PA14_33150 (DUF4946 domain-containing protein), Pseudomonas aeruginosa

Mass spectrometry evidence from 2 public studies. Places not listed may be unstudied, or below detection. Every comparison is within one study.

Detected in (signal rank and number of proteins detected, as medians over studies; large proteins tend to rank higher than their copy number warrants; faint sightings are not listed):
cultured cells [no. 3100 of 4400 (1 study)]

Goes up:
Pseudomonas aeruginosa PA14 cells grown in metal-replete chemically defined medium | 10 µM calprotectin vs untreated | 3.4x (n=5)

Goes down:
Pseudomonas aeruginosa UCBPP-PA14 cells in MOPS minimal medium | 24 h carbon starvation (after nitrogen starvation) vs 48 h nitrogen starvation | 2.6x (n=4)